== H6QX63 (Hepatocellular carcinoma related protein 2) in Homo sapiens ==

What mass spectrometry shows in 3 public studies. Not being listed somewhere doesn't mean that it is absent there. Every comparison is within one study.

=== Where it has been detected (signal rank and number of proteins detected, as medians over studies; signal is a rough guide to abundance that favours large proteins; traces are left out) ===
KCNR cells  rank 1800 of 8700 (1 study)
MAST109 cells  rank 2400 of 8700 (1 study)
Mast97 cells  rank 3400 of 8700 (1 study)
T2 cells  rank 3200 of 4700 (1 study)
T24 cells  rank 3900 of 5700 (1 study)